Title: Protein abundance in exponential-phase Escherichia coli BLR(DE3) cells grown in LB broth [1-491 of 1964]

BLR(DE3) is a recA-deficient derivative of the E. coli B strain BL21. It carries the DE3 prophage, which encodes T7 RNA polymerase and makes it a common host for recombinant protein expression. Here cells were grown in rich Luria Bertani broth at 37 °C and harvested during exponential growth, about 3 hours after dilution, at an OD600 near 0.3. Whole-cell proteins were digested and analysed by label-free LC-MS/MS.

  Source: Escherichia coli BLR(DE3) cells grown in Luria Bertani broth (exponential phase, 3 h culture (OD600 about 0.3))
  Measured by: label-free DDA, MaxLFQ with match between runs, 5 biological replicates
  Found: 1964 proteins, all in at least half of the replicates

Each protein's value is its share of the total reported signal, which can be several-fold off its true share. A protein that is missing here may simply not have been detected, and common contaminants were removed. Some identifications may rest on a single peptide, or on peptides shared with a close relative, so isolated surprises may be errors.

rank	gene	description	amount (%)
1	ompF	Outer membrane porin F	3.9
2	gapA	Glyceraldehyde-3-phosphate dehydrogenase A	3.7
3	ompA	Outer membrane protein A	3.3
4	tufA	Elongation factor Tu 1	3.2
5	lpp	Major outer membrane lipoprotein Lpp	3.2
6	ompX	Outer membrane protein X	3.1
7	mdh	Malate dehydrogenase	1.9
8	pgk	Phosphoglycerate kinase	1.6
9	fusA	Elongation factor G	1.3
10	cysK	Cysteine synthase A	0.99
11	dnaK	Chaperone protein DnaK	0.95
12	tig	Trigger factor	0.85
13	gltA	Citrate synthase	0.8
14	sodA	Superoxide dismutase [Mn]	0.8
15	sodB	Superoxide dismutase [Fe]	0.73
16	rplL	Large ribosomal subunit protein bL12	0.72
17	atpD	ATP synthase subunit beta	0.71
18	hupA	DNA-binding protein HU-alpha	0.63
19	malE	Maltose/maltodextrin-binding periplasmic protein	0.62
20	aceA	Isocitrate lyase	0.61
21	pepD	Cytosol non-specific dipeptidase	0.58
22	acpP	Acyl carrier protein	0.58
23	rplI	Large ribosomal subunit protein bL9	0.55
24	gltI	Glutamate/aspartate import solute-binding protein	0.52
25	tnaA	Tryptophanase	0.52
26	rpsC	Small ribosomal subunit protein uS3	0.51
27	purA	Adenylosuccinate synthetase	0.5
28	slyD	FKBP-type peptidyl-prolyl cis-trans isomerase SlyD	0.5
29	deoD	Purine nucleoside phosphorylase DeoD-type	0.49
30	lamB	Maltoporin	0.47
31	ahpC	Alkyl hydroperoxide reductase C	0.47
32	groEL	Chaperonin GroEL	0.46
33	efp	Elongation factor P	0.46
34	udp	Uridine phosphorylase	0.44
35	fabF	3-oxoacyl-[acyl-carrier-protein] synthase 2	0.44
36	glyA	Serine hydroxymethyltransferase	0.41
37	crr	PTS system glucose-specific EIIA component	0.41
38	cspA	Cold shock protein CspA	0.39
39	pckA	Phosphoenolpyruvate carboxykinase (ATP)	0.36
40	rpsA	Small ribosomal subunit protein bS1	0.36
41	eno	Enolase	0.35
42	groES	Co-chaperonin GroES	0.35
43	hupB	DNA-binding protein HU-beta	0.35
44	rplX	Large ribosomal subunit protein uL24	0.34
45	atpA	ATP synthase subunit alpha	0.33
46	pal	Peptidoglycan-associated lipoprotein	0.33
47	yajG	Uncharacterized lipoprotein YajG	0.32
48	acnB	Aconitate hydratase B	0.32
49	sdhA	Succinate dehydrogenase flavoprotein subunit	0.31
50	hns	DNA-binding protein H-NS	0.31
51	tolC	Outer membrane protein TolC	0.31
52	aceE	Pyruvate dehydrogenase E1 component	0.3
53	ppa	Inorganic pyrophosphatase	0.29
54	lpdA	Dihydrolipoyl dehydrogenase	0.29
55	cspC	Cold shock-like protein CspC	0.28
56	cyoA	Cytochrome bo(3) ubiquinol oxidase subunit 2	0.28
57	rho	Transcription termination factor Rho	0.28
58	rplD	Large ribosomal subunit protein uL4	0.27
59	rplO	Large ribosomal subunit protein uL15	0.27
60	iadA	Isoaspartyl dipeptidase	0.27
61	glnH	Glutamine-binding periplasmic protein	0.27
62	fabZ	3-hydroxyacyl-[acyl-carrier-protein] dehydratase FabZ	0.27
63	rplJ	Large ribosomal subunit protein uL10	0.27
64	tpiA	Triosephosphate isomerase	0.27
65	rpsG	Small ribosomal subunit protein uS7	0.27
66	argT	Lysine/arginine/ornithine-binding periplasmic protein	0.26
67	sucA	2-oxoglutarate dehydrogenase E1 component	0.26
68	rpoC	DNA-directed RNA polymerase subunit beta'	0.26
69	adk	Adenylate kinase	0.26
70	rpsB	Small ribosomal subunit protein uS2	0.25
71	pflB	Formate acetyltransferase 1	0.25
72	aceF	Dihydrolipoyllysine-residue acetyltransferase component of pyruvate dehydrogenase complex	0.25
73	crp	DNA-binding transcriptional dual regulator CRP	0.25
74	deoB	Phosphopentomutase	0.25
75	gatB	PTS system galactitol-specific EIIB component	0.25
76	pykF	Pyruvate kinase I	0.24
77	sucD	Succinate--CoA ligase [ADP-forming] subunit alpha	0.24
78	tpx	Thiol peroxidase	0.24
79	fbaA	Fructose-bisphosphate aldolase class 2	0.24
80	metQ	D-methionine-binding lipoprotein MetQ	0.24
81	trxA	Thioredoxin 1	0.24
82	pepB	Peptidase B	0.23
83	pnp	Polyribonucleotide nucleotidyltransferase	0.23
84	sucC	Succinate--CoA ligase [ADP-forming] subunit beta	0.22
85	fldA	Flavodoxin 1	0.22
86	rplA	Large ribosomal subunit protein uL1	0.22
87	rplE	Large ribosomal subunit protein uL5	0.22
88	pgi	Glucose-6-phosphate isomerase	0.21
89	serC	Phosphoserine aminotransferase	0.21
90	rbsB	Ribose import binding protein RbsB	0.2
91	yiaD	Probable lipoprotein YiaD	0.2
92	fkpA	FKBP-type peptidyl-prolyl cis-trans isomerase FkpA	0.2
93	rplQ	Large ribosomal subunit protein bL17	0.2
94	rplV	Large ribosomal subunit protein uL22	0.2
95	ssb	Single-stranded DNA-binding protein	0.19
96	aspA	Aspartate ammonia-lyase	0.19
97	gmhA	Phosphoheptose isomerase	0.19
98	hemF	Oxygen-dependent coproporphyrinogen-III oxidase	0.19
99	rplK	Large ribosomal subunit protein uL11	0.19
100	pepA	Cytosol aminopeptidase	0.18
101	folB	Dihydroneopterin aldolase	0.18
102	sspA	Stringent starvation protein A	0.18
103	yajC	Sec translocon accessory complex subunit YajC	0.18
104	rlmL	Ribosomal RNA large subunit methyltransferase K/L	0.18
105	dapA	4-hydroxy-tetrahydrodipicolinate synthase	0.17
106	rpoA	DNA-directed RNA polymerase subunit alpha	0.17
107	ptsI	Phosphoenolpyruvate-protein phosphotransferase	0.17
108	ytfQ	Galactofuranose-binding protein YtfQ	0.17
109	tdh	L-threonine 3-dehydrogenase	0.17
110	rplF	Large ribosomal subunit protein uL6	0.17
111	rpsD	Small ribosomal subunit protein uS4	0.17
112	gcvT	Aminomethyltransferase	0.17
113	glnB	Nitrogen regulatory protein P-II 1	0.17
114	rpsM	Small ribosomal subunit protein uS13	0.16
115	rpsF	Small ribosomal subunit protein bS6	0.16
116	ilvC	Ketol-acid reductoisomerase (NADP(+))	0.16
117	aldA	Lactaldehyde dehydrogenase	0.16
118	mipA	MltA-interacting protein	0.16
119	tsf	Elongation factor Ts	0.16
120	rpiA	Ribose-5-phosphate isomerase A	0.15
121	ackA	Acetate kinase	0.15
122	hldD	ADP-L-glycero-D-manno-heptose-6-epimerase	0.15
123	aspC	Aspartate aminotransferase	0.15
124	agp	Glucose-1-phosphatase	0.15
125	sucB	Dihydrolipoyllysine-residue succinyltransferase component of 2-oxoglutarate dehydrogenase complex	0.15
126	katG	Catalase-peroxidase	0.15
127	pepN	Aminopeptidase N	0.14
128	ftsH	ATP-dependent zinc metalloprotease FtsH	0.14
129	pspA	Phage shock protein A	0.14
130	cydA	Cytochrome bd-I ubiquinol oxidase subunit 1	0.14
131	adhE	Bifunctional aldehyde-alcohol dehydrogenase AdhE	0.14
132	def	Peptide deformylase	0.14
133	nusA	Transcription termination/antitermination protein NusA	0.14
134	glnA	Glutamine synthetase	0.14
135	bamA	Outer membrane protein assembly factor BamA	0.14
136	talB	Transaldolase B	0.14
137	tsx	Nucleoside-specific channel-forming protein Tsx	0.14
138	fklB	FKBP-type 22 kDa peptidyl-prolyl cis-trans isomerase	0.13
139	gcl	Glyoxylate carboligase	0.13
140	pqqU	Pyrroloquinoline quinone transporter	0.13
141	gor	Glutathione reductase	0.13
142	icd	Isocitrate dehydrogenase [NADP]	0.13
143	rplC	Large ribosomal subunit protein uL3	0.13
144	dapD	2,3,4,5-tetrahydropyridine-2,6-dicarboxylate N-succinyltransferase	0.13
145	uspA	Universal stress protein A	0.13
146	hemB	Delta-aminolevulinic acid dehydratase	0.13
147	rplS	Large ribosomal subunit protein bL19	0.13
148	gpmA	2,3-bisphosphoglycerate-dependent phosphoglycerate mutase	0.13
149	infC	Translation initiation factor IF-3	0.13
150	cpdB	2',3'-cyclic-nucleotide 2'-phosphodiesterase/3'-nucleotidase	0.13
151	aspS	Aspartate--tRNA ligase	0.13
152	fadB	Fatty acid oxidation complex subunit alpha	0.13
153	atpC	ATP synthase epsilon chain	0.13
154	fumA	Fumarate hydratase class I, aerobic	0.12
155	fabI	Enoyl-[acyl-carrier-protein] reductase [NADH] FabI	0.12
156	rpoB	DNA-directed RNA polymerase subunit beta	0.12
157	oppA	Periplasmic oligopeptide-binding protein OppA	0.12
158	rplP	Large ribosomal subunit protein uL16	0.12
159	rplT	Large ribosomal subunit protein bL20	0.12
160	flgH	Flagellar L-ring protein	0.12
161	nuoG	NADH-quinone oxidoreductase subunit G	0.12
162	ychN	Protein YchN	0.12
163	gcvP	Glycine dehydrogenase (decarboxylating)	0.12
164	malP	Maltodextrin phosphorylase	0.12
165	alaS	Alanine--tRNA ligase	0.12
166	yegV	Uncharacterized sugar kinase YegV	0.12
167	infB	Translation initiation factor IF-2	0.12
168	pstS	Phosphate-binding protein PstS	0.12
169	fecA	Fe(3+) dicitrate transport protein FecA	0.12
170	rplU	Large ribosomal subunit protein bL21	0.11
171	fabD	Malonyl CoA-acyl carrier protein transacylase	0.11
172	tktA	Transketolase 1	0.11
173	proQ	RNA chaperone ProQ	0.11
174	rpmB	Large ribosomal subunit protein bL28	0.11
175	rpsI	Small ribosomal subunit protein uS9	0.11
176	astC	Succinylornithine transaminase	0.11
177	hslO	33 kDa chaperonin	0.1
178	yhhX	Uncharacterized oxidoreductase YhhX	0.1
179	ygeW	Putative carbamoyltransferase YgeW	0.1
180	fumC	Fumarate hydratase class II	0.1
181	rplN	Large ribosomal subunit protein uL14	0.1
182	rpsJ	Small ribosomal subunit protein uS10	0.1
183	pyrH	Uridylate kinase	0.097
184	fhuA	Ferrichrome outer membrane transporter/phage receptor	0.096
185	proX	Glycine betaine/proline betaine-binding periplasmic protein	0.096
186	manX	PTS system mannose-specific EIIAB component	0.096
187	iscS	Cysteine desulfurase IscS	0.095
188	gltX	Glutamate--tRNA ligase	0.095
189	gshB	Glutathione synthetase	0.095
190	ileS	Isoleucine--tRNA ligase	0.094
191	dps	DNA protection during starvation protein	0.093
192	pheT	Phenylalanine--tRNA ligase beta subunit	0.093
193	kbl	2-amino-3-ketobutyrate coenzyme A ligase	0.093
194	guaB	Inosine-5'-monophosphate dehydrogenase	0.092
195	lpxA	Acyl-[acyl-carrier-protein]--UDP-N-acetylglucosamine O-acyltransferase	0.092
196	ahpF	Alkyl hydroperoxide reductase subunit F	0.092
197	prs	Ribose-phosphate pyrophosphokinase	0.092
198	ygiN	Probable quinol monooxygenase YgiN	0.09
199	rplM	Large ribosomal subunit protein uL13	0.089
200	accC	Biotin carboxylase	0.089
201	fadH	2,4-dienoyl-CoA reductase [(2E)-enoyl-CoA-producing]	0.089
202	deaD	ATP-dependent RNA helicase DeaD	0.087
203	ais	Lipopolysaccharide core heptose(II)-phosphate phosphatase	0.087
204	secB	Protein-export protein SecB	0.087
205	aroK	Shikimate kinase 1	0.086
206	deoC	Deoxyribose-phosphate aldolase	0.086
207	asnS	Asparagine--tRNA ligase	0.085
208	fadL	Long-chain fatty acid transport protein	0.085
209	infA	Translation initiation factor IF-1	0.084
210	rpsE	Small ribosomal subunit protein uS5	0.084
211	ndk	Nucleoside diphosphate kinase	0.083
212	trpS	Tryptophan--tRNA ligase	0.083
213	frr	Ribosome-recycling factor	0.083
214	clpB	Chaperone protein ClpB	0.083
215	mscS	Small-conductance mechanosensitive channel	0.082
216	metK	S-adenosylmethionine synthase	0.081
217	rpmA	Large ribosomal subunit protein bL27	0.081
218	elbB	Glyoxalase ElbB	0.08
219	pepQ	Xaa-Pro dipeptidase	0.08
220	hpf	Ribosome hibernation promoting factor	0.08
221	ppsA	Phosphoenolpyruvate synthase	0.08
222	ybgI	GTP cyclohydrolase 1 type 2 homolog	0.079
223	maeB	NADP-dependent malic enzyme	0.079
224	gpmI	2,3-bisphosphoglycerate-independent phosphoglycerate mutase	0.079
225	hslV	ATP-dependent protease subunit HslV	0.079
226	astB	N-succinylarginine dihydrolase	0.079
227	skp	Chaperone protein Skp	0.079
228	efeO	Iron uptake system component EfeO	0.078
229	trxB	Thioredoxin reductase	0.078
230	ridA	2-iminobutanoate/2-iminopropanoate deaminase	0.077
231	grpE	Protein GrpE	0.077
232	acnA	Aconitate hydratase A	0.076
233	ilvD	Dihydroxy-acid dehydratase	0.076
234	arnA	Bifunctional polymyxin resistance protein ArnA	0.075
235	dppA	Dipeptide-binding protein	0.075
236	malM	Maltose operon periplasmic protein	0.075
237	lysS	Lysine--tRNA ligase	0.074
238	ftnA	Bacterial non-heme ferritin	0.074
239	ptsH	Phosphocarrier protein HPr	0.074
240	hslU	ATP-dependent protease ATPase subunit HslU	0.074
241	glpK	Glycerol kinase	0.073
242	tmaR	Pole-localizer protein TmaR	0.073
243	fepA	Ferrienterobactin receptor	0.073
244	fadA	3-ketoacyl-CoA thiolase FadA	0.072
245	acrB	Multidrug efflux pump subunit AcrB	0.072
246	ypfJ	Uncharacterized protein YpfJ	0.072
247	rpe	Ribulose-phosphate 3-epimerase	0.072
248	prc	Tail-specific protease	0.072
249	can	Carbonic anhydrase 2	0.071
250	atpE	ATP synthase subunit c	0.071
251	nuoC	NADH-quinone oxidoreductase subunit C/D	0.07
252	argI	Ornithine carbamoyltransferase subunit I	0.07
253	rplY	Large ribosomal subunit protein bL25	0.069
254	hflC	Modulator of FtsH protease HflC	0.068
255	bamB	Outer membrane protein assembly factor BamB	0.068
256	gdhA	NADP-specific glutamate dehydrogenase	0.068
257	speB	Agmatinase	0.068
258	fdx	2Fe-2S ferredoxin	0.068
259	grxD	Glutaredoxin 4	0.067
260	lptD	LPS-assembly protein LptD	0.067
261	clpX	ATP-dependent Clp protease ATP-binding subunit ClpX	0.067
262	ribE	6,7-dimethyl-8-ribityllumazine synthase	0.066
263	putP	Sodium/proline symporter	0.066
264	ldhA	D-lactate dehydrogenase	0.066
265	yncE	Uncharacterized protein YncE	0.066
266	rhaA	L-rhamnose isomerase	0.065
267	guaA	GMP synthase [glutamine-hydrolyzing]	0.065
268	arcA	Aerobic respiration control protein ArcA	0.065
269	tldD	Metalloprotease TldD	0.064
270	ihfA	Integration host factor subunit alpha	0.063
271	rpsR	Small ribosomal subunit protein bS18	0.063
272	arnB	UDP-4-amino-4-deoxy-L-arabinose--oxoglutarate aminotransferase	0.063
273	yfbU	UPF0304 protein YfbU	0.063
274	gyrB	DNA gyrase subunit B	0.062
275	gnd	6-phosphogluconate dehydrogenase, decarboxylating	0.061
276	aroD	3-dehydroquinate dehydratase	0.061
277	pykA	Pyruvate kinase II	0.06
278	serS	Serine--tRNA ligase	0.06
279	pta	Phosphate acetyltransferase	0.06
280	topA	DNA topoisomerase 1	0.06
281	glmS	Glutamine--fructose-6-phosphate aminotransferase [isomerizing]	0.059
282	uspE	Universal stress protein E	0.059
283	accA	Acetyl-coenzyme A carboxylase carboxyl transferase subunit alpha	0.059
284	ppiA	Peptidyl-prolyl cis-trans isomerase A	0.059
285	dsbA	Thiol:disulfide interchange protein DsbA	0.059
286	dld	Quinone-dependent D-lactate dehydrogenase	0.059
287	yeaD	Putative glucose-6-phosphate 1-epimerase	0.059
288	bipA	Large ribosomal subunit assembly factor BipA	0.058
289	glyS	Glycine--tRNA ligase beta subunit	0.058
290	luxS	S-ribosylhomocysteine lyase	0.058
291	fbp	Fructose-1,6-bisphosphatase class 1	0.057
292	prlC	Oligopeptidase A	0.057
293	gatD	Galactitol 1-phosphate 5-dehydrogenase	0.057
294	hisS	Histidine--tRNA ligase	0.057
295	uvrB	UvrABC system protein B	0.057
296	nusG	Transcription termination/antitermination protein NusG	0.057
297	nagE	PTS system N-acetylglucosamine-specific EIICBA component	0.057
298	sthA	Soluble pyridine nucleotide transhydrogenase	0.057
299	speE	Polyamine aminopropyltransferase	0.056
300	ettA	Energy-dependent translational throttle protein EttA	0.056
301	ygfZ	tRNA-modifying protein YgfZ	0.056
302	accD	Acetyl-coenzyme A carboxylase carboxyl transferase subunit beta	0.056
303	cdd	Cytidine deaminase	0.056
304	proS	Proline--tRNA ligase	0.055
305	rimP	Ribosome maturation factor RimP	0.055
306	leuS	Leucine--tRNA ligase	0.055
307	yidA	Sugar phosphatase YidA	0.055
308	tyrS	Tyrosine--tRNA ligase	0.055
309	nrdA	Ribonucleoside-diphosphate reductase 1 subunit alpha	0.055
310	nrdB	Ribonucleoside-diphosphate reductase 1 subunit beta	0.054
311	htpG	Chaperone protein HtpG	0.054
312	ftsZ	Cell division protein FtsZ	0.054
313	nadE	NH(3)-dependent NAD(+) synthetase	0.054
314	nuoF	NADH-quinone oxidoreductase subunit F	0.054
315	rpsN	Small ribosomal subunit protein uS14	0.054
316	uspF	Universal stress protein F	0.053
317	rne	Ribonuclease E	0.053
318	fabH	Beta-ketoacyl-[acyl-carrier-protein] synthase III	0.053
319	fabB	3-oxoacyl-[acyl-carrier-protein] synthase 1	0.052
320	hemL	Glutamate-1-semialdehyde 2,1-aminomutase	0.052
321	eptC	Phosphoethanolamine transferase EptC	0.052
322	acs	Acetyl-coenzyme A synthetase	0.052
323	rplR	Large ribosomal subunit protein uL18	0.052
324	cyoB	Cytochrome bo(3) ubiquinol oxidase subunit 1	0.051
325	lrp	Leucine-responsive regulatory protein	0.051
326	ugd	UDP-glucose 6-dehydrogenase	0.051
327	map	Methionine aminopeptidase	0.051
328	rpsH	Small ribosomal subunit protein uS8	0.051
329	clpP	ATP-dependent Clp protease proteolytic subunit	0.051
330	dacA	D-alanyl-D-alanine carboxypeptidase DacA	0.051
331	ygeY	Uncharacterized protein YgeY	0.051
332	fur	Ferric uptake regulation protein	0.05
333	gatA	PTS system galactitol-specific EIIA component	0.05
334	gldA	Glycerol dehydrogenase	0.05
335	ydcL	Uncharacterized lipoprotein YdcL	0.049
336	puuE	4-aminobutyrate aminotransferase PuuE	0.049
337	surA	Chaperone SurA	0.049
338	pyrG	CTP synthase	0.049
339	sdhB	Succinate dehydrogenase iron-sulfur subunit	0.048
340	rpsP	Small ribosomal subunit protein bS16	0.048
341	dut	Deoxyuridine 5'-triphosphate nucleotidohydrolase	0.048
342	eco	Ecotin	0.047
343	nfsB	Oxygen-insensitive NAD(P)H nitroreductase	0.047
344	yqjH	NADPH-dependent ferric-chelate reductase	0.047
345	ppiB	Peptidyl-prolyl cis-trans isomerase B	0.046
346	fabG	3-oxoacyl-[acyl-carrier-protein] reductase FabG	0.046
347	ydgA	Protein YdgA	0.046
348	iscU	Iron-sulfur cluster assembly scaffold protein IscU	0.046
349	ycfH	Uncharacterized metal-dependent hydrolase YcfH	0.045
350	yceF	7-methyl-GTP pyrophosphatase	0.045
351	yoaC	Uncharacterized protein YoaC	0.045
352	eda	KHG/KDPG aldolase	0.045
353	pheS	Phenylalanine--tRNA ligase alpha subunit	0.045
354	mreB	Cell shape-determining protein MreB	0.045
355	ybiB	Uncharacterized protein YbiB	0.045
356	ycfP	UPF0227 protein YcfP	0.044
357	zwf	Glucose-6-phosphate 1-dehydrogenase	0.044
358	cpxR	Transcriptional regulatory protein CpxR	0.044
359	mlaF	Intermembrane phospholipid transport system ATP-binding protein MlaF	0.044
360	mtlA	PTS system mannitol-specific EIICBA component	0.044
361	argD	Acetylornithine/succinyldiaminopimelate aminotransferase	0.043
362	minD	Septum site-determining protein MinD	0.043
363	rplB	Large ribosomal subunit protein uL2	0.043
364	folX	Dihydroneopterin triphosphate 2'-epimerase	0.043
365	mrcB	Penicillin-binding protein 1B	0.043
366	atpG	ATP synthase gamma chain	0.043
367	hldE	Bifunctional protein HldE	0.042
368	puuB	Gamma-glutamylputrescine oxidoreductase	0.042
369	rpsO	Small ribosomal subunit protein uS15	0.042
370	phoP	Transcriptional regulatory protein PhoP	0.042
371	folE	GTP cyclohydrolase 1	0.042
372	basR	Transcriptional regulatory protein BasR	0.042
373	kdsA	2-dehydro-3-deoxyphosphooctonate aldolase	0.042
374	zapG	Z-ring associated protein G	0.042
375	panC	Pantothenate synthetase	0.041
376	kdgR	HTH-type transcriptional regulator KdgR	0.041
377	speA	Biosynthetic arginine decarboxylase	0.041
378	hisJ	Histidine-binding periplasmic protein	0.041
379	csrA	Carbon storage regulator	0.04
380	ybeZ	PhoH-like protein	0.04
381	valS	Valine--tRNA ligase	0.04
382	sppA	Protease 4	0.04
383	rbfA	30S ribosome-binding factor	0.04
384	dnaX	DNA polymerase III subunit tau	0.04
385	acrA	Multidrug efflux pump subunit AcrA	0.04
386	prfC	Peptide chain release factor RF3	0.04
387	purU	Formyltetrahydrofolate deformylase	0.04
388	secD	Protein translocase subunit SecD	0.039
389	hfq	RNA-binding protein Hfq	0.039
390	glpQ	Glycerophosphodiester phosphodiesterase, periplasmic	0.039
391	yghU	Disulfide-bond oxidoreductase YghU	0.039
392	ubiX	Flavin prenyltransferase UbiX	0.039
393	edd	Phosphogluconate dehydratase	0.038
394	narY	Respiratory nitrate reductase 2 beta chain	0.038
395	bamD	Outer membrane protein assembly factor BamD	0.038
396	argS	Arginine--tRNA ligase	0.038
397	prpD	2-methylcitrate dehydratase	0.037
398	atpH	ATP synthase subunit delta	0.037
399	ppc	Phosphoenolpyruvate carboxylase	0.037
400	gloC	Hydroxyacylglutathione hydrolase GloC	0.037
401	mlaC	Intermembrane phospholipid transport system binding protein MlaC	0.037
402	dolP	Outer membrane lipoprotein DolP	0.037
403	proA	Gamma-glutamyl phosphate reductase	0.036
404	hemG	Protoporphyrinogen IX dehydrogenase [quinone]	0.036
405	aroA	3-phosphoshikimate 1-carboxyvinyltransferase	0.036
406	malK	Maltose/maltodextrin import ATP-binding protein MalK	0.036
407	yicC	Endoribonuclease YicC	0.036
408	yggE	Uncharacterized protein YggE	0.036
409	suhB	Nus factor SuhB	0.036
410	cnoX	Chaperedoxin	0.036
411	oppD	Oligopeptide transport ATP-binding protein OppD	0.036
412	mtnN	5'-methylthioadenosine/S-adenosylhomocysteine nucleosidase	0.036
413	rsmI	Ribosomal RNA small subunit methyltransferase I	0.036
414	add	Adenosine deaminase	0.036
415	bglX	Periplasmic beta-glucosidase	0.035
416	yfiF	Uncharacterized tRNA/rRNA methyltransferase YfiF	0.035
417	yhfA	Protein YhfA	0.035
418	garR	2-hydroxy-3-oxopropionate reductase	0.035
419	yiiQ	Uncharacterized protein YiiQ	0.035
420	secA	Protein translocase subunit SecA	0.035
421	ndh	Type II NADH:quinone oxidoreductase	0.035
422	feoB	Fe(2+) transporter FeoB	0.035
423	deoA	Thymidine phosphorylase	0.035
424	yhgF	Protein YhgF	0.035
425	ytfJ	Uncharacterized protein YtfJ	0.035
426	atpF	ATP synthase subunit b	0.035
427	yphF	ABC transporter periplasmic-binding protein YphF	0.035
428	nfuA	Fe/S biogenesis protein NfuA	0.035
429	ppnN	Pyrimidine/purine nucleotide 5'-monophosphate nucleosidase	0.035
430	rpsK	Small ribosomal subunit protein uS11	0.034
431	dnaJ	Chaperone protein DnaJ	0.034
432	ydfG	NADP-dependent 3-hydroxy acid dehydrogenase YdfG	0.034
433	dksA	RNA polymerase-binding transcription factor DksA	0.034
434	ytfR	Galactofuranose transporter ATP-binding protein YtfR	0.034
435	potD	Spermidine/putrescine-binding periplasmic protein	0.034
436	hisB	Histidine biosynthesis bifunctional protein HisB	0.034
437	glnS	Glutamine--tRNA ligase	0.034
438	cysI	Sulfite reductase [NADPH] hemoprotein beta-component	0.034
439	ispG	4-hydroxy-3-methylbut-2-en-1-yl diphosphate synthase (flavodoxin)	0.033
440	yhbY	RNA-binding protein YhbY	0.033
441	nusB	Transcription antitermination protein NusB	0.033
442	nanA	N-acetylneuraminate lyase	0.033
443	glmM	Phosphoglucosamine mutase	0.033
444	ddlB	D-alanine--D-alanine ligase B	0.033
445	queA	S-adenosylmethionine:tRNA ribosyltransferase-isomerase	0.033
446	ftsY	Signal recognition particle receptor FtsY	0.033
447	galF	UTP--glucose-1-phosphate uridylyltransferase	0.033
448	rlmI	Ribosomal RNA large subunit methyltransferase I	0.032
449	argE	Acetylornithine deacetylase	0.032
450	glcB	Malate synthase G	0.032
451	rlmD	23S rRNA (uracil(1939)-C(5))-methyltransferase RlmD	0.032
452	yoaB	RutC family protein YoaB	0.032
453	pgm	Phosphoglucomutase	0.032
454	ghrA	Glyoxylate/hydroxypyruvate reductase A	0.031
455	lptE	LPS-assembly lipoprotein LptE	0.031
456	carA	Carbamoyl phosphate synthase small chain	0.031
457	lipA	Lipoyl synthase	0.031
458	ucpA	Oxidoreductase UcpA	0.031
459	mukB	Chromosome partition protein MukB	0.031
460	asnA	Aspartate--ammonia ligase	0.031
461	dxs	1-deoxy-D-xylulose-5-phosphate synthase	0.031
462	carB	Carbamoyl phosphate synthase large chain	0.031
463	eptA	Phosphoethanolamine transferase EptA	0.031
464	fkpB	FKBP-type 16 kDa peptidyl-prolyl cis-trans isomerase	0.031
465	mltA	Membrane-bound lytic murein transglycosylase A	0.031
466	kdsC	3-deoxy-D-manno-octulosonate 8-phosphate phosphatase KdsC	0.031
467	hscA	Chaperone protein HscA	0.031
468	pyrD	Dihydroorotate dehydrogenase (quinone)	0.03
469	rlmN	Dual-specificity RNA methyltransferase RlmN	0.03
470	borD	Prophage lipoprotein Bor homolog	0.03
471	katE	Catalase HPII	0.03
472	crl	Sigma factor-binding protein Crl	0.03
473	uxuA	Mannonate dehydratase	0.03
474	rpmF	Large ribosomal subunit protein bL32	0.03
475	yiaF	Uncharacterized protein YiaF	0.03
476	yidC	Membrane protein insertase YidC	0.03
477	allB	Allantoinase	0.03
478	yrdA	Protein YrdA	0.03
479	astA	Arginine N-succinyltransferase	0.03
480	argH	Argininosuccinate lyase	0.03
481	greA	Transcription elongation factor GreA	0.03
482	ycaO	Ribosomal protein S12 methylthiotransferase accessory factor YcaO	0.03
483	pfkA	ATP-dependent 6-phosphofructokinase isozyme 1	0.029
484	curA	NADPH-dependent curcumin reductase	0.029
485	gabT	4-aminobutyrate aminotransferase GabT	0.029
486	pdxJ	Pyridoxine 5'-phosphate synthase	0.029
487	yibN	Uncharacterized protein YibN	0.029
488	dadX	Alanine racemase, catabolic	0.029
489	rpsL	Small ribosomal subunit protein uS12	0.029
490	gltB	Glutamate synthase [NADPH] large chain	0.029
491	ppiD	Periplasmic chaperone PpiD	0.029

Outer membrane proteins lead the list: OmpF, OmpA, the lipoprotein Lpp and OmpX, alongside glyceraldehyde-3-phosphate dehydrogenase, phosphoglycerate kinase and elongation factor Tu. This fits a fast-growing Gram-negative cell with a busy translation machinery. Proteins for sugars other than glucose, such as the maltose-binding protein and maltoporin, are also among the more abundant proteins, which is consistent with growth on the mixed carbon sources of LB.